# Small ribosomal subunit protein mS26 (Mrps26) in Mus musculus

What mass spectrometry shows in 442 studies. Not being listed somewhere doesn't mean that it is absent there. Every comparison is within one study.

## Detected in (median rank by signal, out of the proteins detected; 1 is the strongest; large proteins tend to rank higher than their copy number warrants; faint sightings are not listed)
  MIN6 cells  #570 of 8300 (1 study)
  primary neurons  #740 of 9200 (1 study)
  colon epithelium (Mus musculus with Citrobacter rodentium)  #1000 of 6300 (1 study)
  hematopoietic progenitor cells  #1200 of 6600 (1 study)
  kidney tubules  #1100 of 6100 (2 studies, 1000 to 1200)
  astrocytes  #1300 of 6800 (2 studies, 530 to 2000)
  hepatoma cells  #1500 of 8600 (1 study)
  KP-1 cells  #970 of 3600 (1 study)
  C2C12 cells  #1300 of 6100 (2 studies, 670 to 2000)
  mini-oocytes  #1400 of 6000 (1 study)
  intestinal epithelial cells  #1600 of 7300 (1 study)
  Neuro-2a cells  #1600 of 6900 (3 studies, 1100 to 2100)
  paw skin  #1600 of 6900 (2 studies, 610 to 2600)
  brown adipose tissue  #1300 of 4500 (10 studies, middle half 1200 to 1400)
  hepatocytes  #1600 of 6600 (3 studies, 750 to 3700)
  heart left ventricle  #1400 of 4600 (4 studies, 1100 to 2700)
  pancreatic cancer organoids  #1500 of 5100 (1 study)
  diaphragm  #1600 of 6100 (1 study)
  skeletal muscle fibers  #900 of 1800 (1 study)
  B16-F10 cells  #1800 of 7400 (1 study)
  cardiomyocytes  #1600 of 5800 (2 studies)
  BV-2 cells  #1700 of 6000 (3 studies, 1100 to 1900)
  γδT17 cells  #1700 of 6100 (1 study)
  Th17 cells  #1500 of 4600 (2 studies, 1300 to 1700)
  primary myoblasts  #1600 of 5000 (2 studies, 1400 to 1800)
  Pfa1 cells  #1500 of 4100 (1 study)
  J774A.1 cells  #1900 of 5900 (1 study)
  left atrium  #1800 of 5300 (2 studies, 1700 to 1800)
  right atrium  #1800 of 5500 (2 studies, 1700 to 1900)
  LLC cells  #1800 of 5500 (1 study)
  mIMCD-3 cells  #1800 of 5100 (2 studies, 1000 to 2500)
  right ventricle  #1700 of 4900 (3 studies, 1400 to 2200)
  dentate gyrus  #1500 of 3800 (2 studies, 1400 to 1700)
  muscle stem cells  #2100 of 6900 (1 study)
  RAW264.7 cells  #1900 of 5100 (4 studies, 1300 to 2200)
  fibroblasts  #2100 of 6400 (2 studies, 1700 to 2400)
  heart  #1700 of 4200 (25 studies, middle half 1500 to 2000)
  B16 cells  #2000 of 5600 (1 study)
  intestinal organoids  #1900 of 5300 (2 studies, 1800 to 2100)
  tenocytes  #2100 of 6200 (1 study)
  N9 microglia  #2100 of 6300 (1 study)
  left ventricle  #1900 of 4800 (5 studies, 1300 to 2400)
  heart infarct border zone  #1400 of 2900 (1 study)
  NSC-34 cells  #2100 of 6300 (1 study)
  liver-recruited macrophages  #1800 of 4600 (1 study)
  gastric epithelial cells  #1800 of 4400 (1 study)
  CD4+ T cells  #2300 of 7100 (6 studies, 2100 to 4000)
  morula  #1600 of 3300 (1 study)
  colon epithelial cells  #1900 of 4700 (5 studies, 1100 to 2800)
  pre-B cells  #1600 of 3100 (1 study)
  KPK cells  #1700 of 3700 (1 study)
  spermatogonia  #2200 of 5900 (2 studies, 1700 to 2700)
  cortical cultures  #1900 of 4200 (1 study)
  neuroblastoma tumor  #2600 of 8200 (2 studies, 2400 to 2900)
  ML-1 cells  #2400 of 7000 (1 study)
  intestinal crypts  #1900 of 4100 (1 study)
  immortalized bone marrow-derived macrophages  #1900 of 4400 (5 studies, 1700 to 3100)
  Y1 cells  #1700 of 3400 (1 study)
  NIH-3T3 cells  #2200 of 5700 (5 studies, 1900 to 3400)
  embryonic fibroblasts  #2400 of 6400 (19 studies, middle half 2000 to 2900)
  CD8+ T cells  #2400 of 6700 (12 studies, middle half 2100 to 3200)
  BMA3.1A7 cells  #2200 of 5500 (1 study)
  dorsal root ganglion  #2700 of 7900 (3 studies, 2200 to 2800)
  kidney  #2300 of 5900 (17 studies, middle half 2100 to 2900)
  soleus muscle  #2100 of 4900 (4 studies, 1700 to 3500)
  spinal cord stem cell cultures  #2100 of 4900 (1 study)
  colon  #2600 of 7500 (5 studies, 1700 to 4300)
  Hepa 1-6 cells  #2400 of 6100 (2 studies, 1500 to 3200)
  kidney medullary cells  #2000 of 4200 (1 study)
  cerebellum  #2600 of 7000 (2 studies, 1600 to 3500)
  liver  #2200 of 5200 (64 studies, middle half 1800 to 2600)
  Purkinje cells  #1600 of 2600 (1 study)
  cancer-associated fibroblasts  #2300 of 5500 (1 study)
  IMG microglial cells  #2700 of 7700 (2 studies, 2600 to 2800)
  Hoxb8 progenitor cells  #2100 of 4800 (1 study)
  glomerulus  #2200 of 5100 (4 studies, 2100 to 2600)
  LM3 cells  #2400 of 5800 (1 study)
  bone marrow-derived dendritic cells  #1600 of 2600 (1 study)
  preCFU-E bone marrow progenitors  #2100 of 4400 (1 study)
  cortical cultures (Mus musculus with Human alphaherpesvirus 1)  #2000 of 4100 (1 study)
  activated splenocytes  #2300 of 5000 (1 study)
  distal colon  #2500 of 6000 (1 study)
  cecum  #2100 of 4200 (1 study)
  neural stem cells  #2100 of 4000 (3 studies, 860 to 3500)
  proximal colon  #2500 of 5900 (1 study)
  ileum  #2600 of 6100 (1 study)
  small intestine epithelium  #2200 of 4200 (2 studies, 1800 to 2600)
  skin fibroblasts  #2400 of 5400 (1 study)
  cortical neurons  #2600 of 6000 (5 studies, 1500 to 4300)
  olfactory bulb  #1800 of 2800 (1 study)
  full-grown oocytes  #2200 of 4200 (1 study)
  iKras PDAC cells  #2400 of 5100 (1 study)
  frontal cortex  #2200 of 4200 (1 study)
  osteoclasts  #2000 of 3400 (1 study)
  Pfa1 embryonic fibroblasts  #1800 of 2800 (1 study)
  embryonic stem cells  #2400 of 5100 (22 studies, middle half 1900 to 2800)
  muscle satellite cells  #1800 of 2700 (1 study)
  large intestine  #2900 of 7300 (1 study)
  spermatocytes  #2900 of 7000 (1 study)
  Ba/F3 cells  #2400 of 4900 (3 studies, 2000 to 2700)
  pancreatic cancer cells  #2900 of 7100 (1 study)
  immortalized macrophages  #2400 of 4900 (1 study)
  Hoxb8-derived neutrophils  #2200 of 3900 (1 study)
  ventral tegmental area  #2000 of 3200 (1 study)
  cardiac outflow tract  #2800 of 6200 (1 study)
  induced regulatory T cells  #2200 of 3800 (1 study)
  cytotoxic T cells  #2900 of 6600 (5 studies, 2700 to 3200)
  cultured microglia  #3100 of 7000 (1 study)
  gonadal adipose tissue  #2900 of 6400 (1 study)
  reprogrammed hepatocytes  #2300 of 3800 (1 study)
  primary hepatocytes  #2600 of 4900 (2 studies, 2300 to 2800)
  MH22a cells  #2900 of 6300 (1 study)
  blastocyst  #2500 of 4400 (3 studies, 2100 to 2600)
  muscle  #2200 of 3500 (1 study)
  AML12 cells  #2400 of 4100 (3 studies, 2100 to 2500)
  retina  #2900 of 6100 (2 studies, 2800 to 3100)
  bEnd.3 cells  #2800 of 5600 (1 study)
  MEF cells  #2700 of 5100 (1 study)
  Hoxb8-derived macrophages  #2700 of 5100 (2 studies, 2500 to 2900)
  blood progenitor cells  #3400 of 8300 (1 study)
  somites  #3300 of 7500 (1 study)
  subcutaneous white adipose tissue  #3000 of 6100 (3 studies, 3000 to 3900)
  CGR8 cells  #3000 of 6000 (1 study)
  round spermatids  #3200 of 7000 (1 study)
  intestine  #3400 of 7600 (3 studies, 2800 to 3500)
  CLU177 cells  #2500 of 4100 (1 study)
  anterior presomitic mesoderm  #3400 of 7500 (1 study)
  peritoneal macrophages  #3200 of 6800 (1 study)
  splenic red pulp macrophages  #3100 of 6400 (1 study)
  alveolar macrophages  #2500 of 4000 (1 study)
  Th2 cells  #3300 of 7200 (2 studies, 2600 to 4100)
  microglia  #3500 of 8000 (2 studies, 2700 to 4300)
  small intestine  #3300 of 6900 (1 study)
  posterior presomitic mesoderm  #3400 of 7400 (1 study)
  neural retina  #2900 of 5300 (1 study)
  T-cell blasts  #2600 of 4100 (1 study)
  adipose tissue  #3200 of 6500 (1 study)
  E0771 cells  #3100 of 6000 (1 study)
  skeletal muscle  #2600 of 4200 (6 studies, 1300 to 3300)
  embryo  #3100 of 5700 (1 study)
  T cells  #3200 of 6100 (3 studies, 2200 to 4100)
  colon (Mus musculus with Citrobacter rodentium)  #2800 of 4700 (1 study)
  gastruloids  #2900 of 5000 (1 study)
  visceral adipose tissue  #3800 of 8700 (1 study)
  small cell lung cancer cells  #3100 of 5700 (1 study)
  subcutaneous adipose tissue  #3900 of 8700 (1 study)
  pancreatic epithelial cells  #3000 of 5400 (1 study)
  cultured hippocampal neurons  #2800 of 4400 (1 study)
  thymus  #3700 of 7800 (3 studies, 2000 to 4400)
  podocytes  #3600 of 7400 (1 study)
  B cells  #3400 of 6800 (2 studies, 3300 to 3600)
  lymph node T cells  #3500 of 7000 (1 study)
  GT1-7 cells  #2600 of 3700 (1 study)
  MutuDC cells  #3400 of 6400 (1 study)
  bone marrow-derived macrophages  #3400 of 6300 (6 studies, 2400 to 4100)
  epididymal white adipose tissue  #3000 of 4800 (3 studies, 2500 to 3500)
  cortical astrocytes  #3500 of 6500 (1 study)
  pluripotent stem cells  #3600 of 7000 (1 study)
  stomach  #3800 of 7700 (3 studies, 2900 to 3900)
  prefrontal cortex  #3500 of 6400 (1 study)
  ovary  #3600 of 6900 (2 studies, 3300 to 4000)
  hippocampus  #3200 of 5300 (11 studies, middle half 2700 to 3600)
  kidney glomerulus  #4100 of 8800 (1 study)
  forebrain  #3800 of 7600 (1 study)
  gastrocnemius muscle  #3000 of 4700 (2 studies, 2500 to 3600)
  nucleus accumbens  #3300 of 5400 (1 study)
  marginal zone B cells  #3100 of 4900 (1 study)
  macrophages  #3300 of 5500 (2 studies, 2700 to 3900)
  splenic marginal zone B cells  #3100 of 4900 (1 study)
  cerebral cortex  #3700 of 6800 (3 studies, 2800 to 5100)
  spleen B cells  #3500 of 5900 (2 studies, 3100 to 3900)
  brain  #3500 of 6000 (22 studies, middle half 2800 to 4000)
  head  #3500 of 5800 (1 study)
  activated B cells  #4100 of 7800 (2 studies, 3000 to 5200)
  sciatic nerve  #3900 of 7000 (3 studies, 3700 to 4300)
  striatum  #3500 of 5700 (5 studies, 3000 to 4800)
  gonadal white adipocytes  #4100 of 7600 (1 study)
  thalamus  #4400 of 8800 (1 study)
  mast cells  #3800 of 6600 (1 study)
  midbrain  #3400 of 5100 (1 study)
  embryonic cerebral cortex  #3800 of 6200 (2 studies, 3700 to 3800)
  hippocampal neurons  #4200 of 7300 (2 studies, 4000 to 4300)
  spleen  #4400 of 8200 (6 studies, 3100 to 5900)
  pancreatic islets  #4600 of 8500 (2 studies, 3900 to 5300)
  lung  #4400 of 7300 (6 studies, 2900 to 5700)
  liver sinusoidal endothelial cells  #4100 of 6500 (1 study)
  testis  #4700 of 8400 (3 studies, 4200 to 5500)
  lung fibroblasts  #4400 of 7100 (1 study)
  pancreas  #4500 of 7400 (2 studies, 4500 to 4600)
  glomeruli  #5200 of 9700 (1 study)
  embryo head  #4900 of 7400 (1 study)

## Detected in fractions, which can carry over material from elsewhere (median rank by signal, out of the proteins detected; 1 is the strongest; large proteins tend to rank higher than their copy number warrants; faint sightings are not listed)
  heart, mitochondria  #360 of 1700 (3 studies, 340 to 610)
  hippocampus, autophagic vesicles  #460 of 1800 (1 study)
  kidney, nuclear extract  #920 of 7200 (1 study)
  brown adipocytes, mitochondria  #620 of 3200 (1 study)
  brown adipose tissue, mitochondria  #870 of 4300 (1 study)
  hepatic stellate cells, membranes  #830 of 3900 (1 study)
  small intestinal epithelial cells, membranes  #1100 of 6400 (1 study)
  bone marrow, membranes  #1400 of 8500 (1 study)
  stem cells, chromatin  #1100 of 4300 (1 study)
  liver, nuclear extract  #1400 of 6500 (1 study)
  C2C12 cells, cytoplasm  #1600 of 6900 (1 study)
  embryonic stem cells, nucleus  #1900 of 6700 (1 study)

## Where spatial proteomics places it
  mitochondrion  liver, E14TG2a cells, RAW264.7 cells

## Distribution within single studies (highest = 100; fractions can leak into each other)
  kidney 100, thymus 32, lung 25
  blastocyst 100, late 2-cell embryo 49, late 1-cell embryo 41, MII oocytes 41, down to 8-cell embryo 31
  BV-2 cells 100, cultured microglia 44, microglia 14
  heart 100, kidney 67, liver 56, skeletal muscle 51, down to bone marrow 18
  paw skin 100, dorsal root ganglion 16, dorsal spinal cord 14, sciatic nerve 10
  fractions of 4T1 cells: motile vesicles 100, blebbisomes 46, 2800 g pellet 21, large extracellular vesicles 5, down to small extracellular vesicles 1

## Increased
  LPS + IL-4 stimulation vs naive, in primary B cells from mouse lymph nodes, activated in culture: 2.2x (n=3)
  activated vs naive, in primary B cells from mouse lymph nodes: 2.5x (n=3)
  LPS and IL-4 (24 h) vs naive, in CD19+ B cells sorted from lymph nodes of adult C57BL/6 mice: 2x (n=3)
  anti-CD40 (40 h) vs naive, in B cells purified from lymph nodes of adult C57BL/6 mice: 1.6x (n=3)
  anti-CD40 + IL-4 (40 h) vs naive, in B cells purified from lymph nodes of adult C57BL/6 mice: 2.2x (n=3)
  anti-IgM (40 h) vs naive, in B cells purified from lymph nodes of adult C57BL/6 mice: 2.6x (n=3)
  anti-IgM + anti-CD40 (40 h) vs naive, in B cells purified from lymph nodes of adult C57BL/6 mice: 2.9x (n=3); this study has 2 more such comparisons
  blastocyst vs full-grown oocyte, in blastocysts from C57BL/6J female x PWK/PhJ male mice, cultured in vitro from 8-cell embryos vs full-grown oocytes of C57BL/6J female mice: 3.6x (n=2)
  CD3/CD28 activation for 24 h vs non-stimulated, empty vector, in primary CD4+ T cells from mice transduced with an empty vector: 1.5x (n=4)
  CD3/CD28 activation for 48 h vs non-stimulated, empty vector, in primary CD4+ T cells from mice transduced with an empty vector: 1.8x (n=4)
  CD3/CD28 stimulation for 48 h vs not stimulated, Foxk1 knockout, in CD8+ T cells from wild-type mice: 1.7x (n=4)
  CYLD-deficient vs wild-type, day 3 of reprogramming, in mouse embryonic fibroblasts and early iPSC colonies during reprogramming with Yamanaka factors: 1.8x (n=3)
  CYLD-deficient vs wild-type, day 4 of reprogramming, in mouse embryonic fibroblasts and early iPSC colonies during reprogramming with Yamanaka factors: 1.8x (n=3)
  CLPP siRNA vs control, both treated with 1.5 mM IMT for 48 h, in mouse embryonic fibroblasts: 1.5x (n=4)
  Mterf4 knockout vs control, in Percoll-purified mitochondria from hearts of mice: 2.8x (n=4)
  Lrpprc knockout vs control, in Percoll-purified mitochondria from hearts of mice: 2.5x (n=3)
  Lrpprc knockout vs control at 7 weeks of age, in Percoll-purified mitochondria from hearts of mice: 1.8x (n=4)
  cardiomyocyte Rhot1/2 knockout vs control, at 4 weeks of age, in left ventricular heart tissue of mice with cardiomyocyte-selective Rhot1/2 deletion or controls: 1.4x (n=6)
  LPS (12 h) vs untreated, in immortalised bone marrow-derived macrophages (iBMDM) from mice, control sgRNA: quantified only in WT LPS 12 h (n=4)
  liver-specific Lonp1 knockout vs wild type, in liver of mice: 3.4x (n=3)
  long-acting glucagon analogue vs vehicle, chow diet, in liver of mice: 1.8x (n=4)
  4F mini-oocytes (day 21) vs in vivo fully grown oocytes, in oocyte-like cells (mini-oocytes) induced in culture from mouse embryonic stem cells vs fully grown oocytes collected from ovaries of mice: 2.8x (n=3)
  8F mini-oocytes (day 21) vs in vivo fully grown oocytes, in oocyte-like cells (mini-oocytes) induced in culture from mouse embryonic stem cells vs fully grown oocytes collected from ovaries of mice: 2.9x (n=3)
  24 h activation with anti-CD3/CD28 vs resting, young mice, in naive CD4+ T cells purified from spleens of mice: quantified only in young activated (n=3)
  valinomycin vs vehicle, in mouse NIH-3T3 fibroblasts: quantified only in Valinomycin (n=3)
  cold (5 °C) vs thermoneutral (30 °C), 3 weeks, in subcutaneous white adipose tissue of male C57BL/6J mice: 2.8x (n=5)

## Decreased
  LPS (24 h) vs untreated, wild type, in bone marrow-derived macrophages from mice: 4.9x (n=3)
  FOXK1 overexpression vs empty vector, both activated with CD3/CD28 for 48 h, in primary CD4+ T cells from mice transduced with a Foxk1 vector vs primary CD4+ T cells from mice transduced with an empty vector: 1.6x (n=4)
  Usp30 knockout vs wild type, IL-2 maintained, in in vitro activated cytotoxic T lymphocytes from mouse, maintained in IL-2: 4x (n=4)
  Usp30 knockout vs wild type, both restimulated with anti-CD3 for 4.5 h, in in vitro activated cytotoxic T lymphocytes from mouse, maintained in IL-2: 3.3x (n=4)
  Usp30 knockout vs wild type, both restimulated with anti-CD3 for 4.5 h plus cycloheximide, in in vitro activated cytotoxic T lymphocytes from mouse, maintained in IL-2: 3.9x (n=4)
  1.5 mM IMT (48 h) vs untreated control, in mouse embryonic fibroblasts: 1.8x (n=4)
  Ssbp1 knockout vs control, in ultrapure mitochondria isolated from hearts of 17-week-old mice: 1.4x (n=5)
  heterozygous Chchd10 mutant knock-in vs wild type, in heart tissue of mice: 1.6x (n=4)
  Polrmt knockout vs control, in Percoll-purified mitochondria from hearts of mice: 2.9x (n=9)
  Twnk knockout vs control, in Percoll-purified mitochondria from hearts of mice: 1.8x (n=3)
  AAV wild-type Rbm20 vs PBS, in wild-type mice, in hearts of mice: 1.3x (n=4)
  Pam3CSK4 priming then transfected Kdo2-lipid A vs untreated, in immortalized bone-marrow-derived macrophages from mice: 2.1x (n=3)
  Pam3CSK4 priming then transfected lipid IVa vs untreated, in immortalized bone-marrow-derived macrophages from mice: 3.3x (n=3)
  unilateral ureteral obstruction vs sham operation, in kidney of adult mice: 2.9x (n=5)
  IMT vs vehicle, both on a chow diet, in liver tissue of adult male C57BL/6N mice on a chow diet: 3.1x (n=3)
  IMT vs vehicle, both on a high-fat diet, in liver tissue of adult male C57BL/6N mice on a high-fat diet: 3.7x (n=3)
  IMT vs vehicle, both on a chow diet, in ultrapure mitochondria isolated from liver of adult male C57BL/6N mice on a chow diet: 3.7x (n=3)
  IMT vs vehicle, both on a high-fat diet, in ultrapure mitochondria isolated from liver of adult male C57BL/6N mice on a high-fat diet: 5.1x (n=3)
  450 mOsm/l medium vs 350 mOsm/l control, both at 37 °C, in quiescent primary lung fibroblasts from mice, grown to confluence in culture: 1.4x (n=2)
  Neisseria OMVs (50 µg/mL, 24 h) vs PBS, in mouse macrophages in culture: 1.6x (n=3)
  IgE and IL-4 vs untreated, in cultured primary mouse mast cells: 1.6x (n=4)
  IgE and IL-33 vs untreated, in cultured primary mouse mast cells: 1.6x (n=4)
  IgE, IL-4 and IL-33 vs untreated, in cultured primary mouse mast cells: 2x (n=4)
  cycloheximide vs control, in mouse NIH/3T3 fibroblasts: 1.8x (n=4)
  postnatal day 15 vs day 10, in oocytes isolated from mouse ovaries: 4.1x (n=6)
  Mycobacterium abscessus infection vs uninfected, in microvesicles isolated from culture medium of mouse RAW 264.7 macrophages: quantified only in Uninfected (n=3)
  Pkp2 conditional knockout vs control, in right ventricle of mice: 1.4x (n=5)
  CAG-TFAM overexpression vs control, in skeletal muscle of C57BL/6N mice: 5x (n=4)

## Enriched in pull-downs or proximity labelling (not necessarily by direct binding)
  UV cross-linked vs non-cross-linked, wild type, in RNA-bound peptides from brain cells of 12-week-old wild-type and R6/2 Huntington's disease model mice: 12x (n=5)
  UV cross-linked vs non-cross-linked, R6/2 model, in RNA-bound peptides from brain cells of 12-week-old wild-type and R6/2 Huntington's disease model mice: 13x (n=5)
  FUS pull-down vs control pull-down, in affinity pull-downs from cultured mouse cells: 3x (n=4)
  Tfam-FLAG vs wild-type anti-FLAG pull-down, high-salt buffer, in anti-FLAG pull-downs from crude mitochondria of heart of 13-week-old mice: quantified only in FLAG high salt (n=4)
  HA ribosome pull-down vs control without HA, after transverse aortic constriction, in TRAP eluates from hearts of RiboTag mice: 3.2x (n=4)
  GST-Zfp697 pull-down vs GST alone, in GST pull-downs from nuclear extracts of livers of adult male C57BL/6N mice: quantified only in GST-Zfp697 (n=3)
  NET RNA probe pull-down vs FLUC RNA probe pull-down, in lysates of differentiated mouse Neuro-2a cells: quantified only in N2A NET (n=4)
  wild-type SFPQ pull-down vs empty vector, in co-immunoprecipitations from mouse N2A cells expressing HA-tagged human SFPQ variants or empty vector: 2.6x (n=4)
  altSFPQ pull-down vs empty vector, in co-immunoprecipitations from mouse N2A cells expressing HA-tagged human SFPQ variants or empty vector: 2.2x (n=4)
  NLS-truncated SFPQ pull-down vs empty vector, in co-immunoprecipitations from mouse N2A cells expressing HA-tagged human SFPQ variants or empty vector: 2.3x (n=4)
  wild-type SFPQ pull-down vs empty vector, both under oxidative stress, in co-immunoprecipitations from mouse N2A cells expressing HA-tagged human SFPQ variants or empty vector: 2.1x (n=4)
  NLS-truncated SFPQ pull-down vs empty vector, both under oxidative stress, in co-immunoprecipitations from mouse N2A cells expressing HA-tagged human SFPQ variants or empty vector: 2.2x (n=4)
  TurboID-TTP pull-down vs TurboID alone, both after LPS for 4 h, in streptavidin pull-downs of biotinylated proteins from mouse RAW264.7 macrophage cells expressing TurboID: 5.5x (n=3)
  TurboID-TTP pull-down vs TurboID alone, both after epoxomicin for 4 h, in streptavidin pull-downs of biotinylated proteins from mouse RAW264.7 macrophage cells expressing TurboID: 2.8x (n=3)

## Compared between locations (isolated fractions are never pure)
  MoVes vs small EVs, in extracellular vesicles from mouse 4T1 breast cancer cells: 190x higher (n=3)
  MoVes vs large EVs, in extracellular vesicles from mouse 4T1 breast cancer cells: 15x higher (n=3)
  kidney vs brain, in Mus musculus: 1.5x higher (n=2)
  liver vs brain, in Mus musculus: 1.4x higher (n=2)
  lung vs kidney, in Mus musculus: 4.7x lower (n=3)
  lung vs liver, ZT7, in Mus musculus nuclear extract: 3x lower (n=3)
  lung vs liver, ZT10, in Mus musculus nuclear extract: 4.2x lower (n=3)
  preCFU-E vs preMegE, both wild type, in Mus musculus: 2.7x higher (n=3)
  right atrium vs right ventricle, in heart tissue of mice: 1.8x lower (n=3)
  epithelial cell-enriched fraction vs whole jejunum tissue, in Mus musculus: 2x higher (n=9)
  thymus vs spleen, in Mus musculus: quantified only in thymus (n=3)

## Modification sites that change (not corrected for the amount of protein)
  S183 phosphorylation (Q80ZS3): 32 °C vs 37 °C, both in 350 mOsm/l medium, in quiescent primary lung fibroblasts from mice, grown to confluence in culture: 1.6x lower (n=2)
  T44 phosphorylation (Q80ZS3): TNF vs untreated, both insulin-stimulated, in mouse 3T3-L1 adipocytes differentiated in culture: 2.1x higher (n=4)
  T44 phosphorylation (Q80ZS3): dexamethasone vs untreated, both unstimulated, in mouse 3T3-L1 adipocytes differentiated in culture: 4.6x higher (n=4)
  T44 phosphorylation (Q80ZS3): TNF vs untreated, both unstimulated, in mouse 3T3-L1 adipocytes differentiated in culture: 8.6x higher (n=4)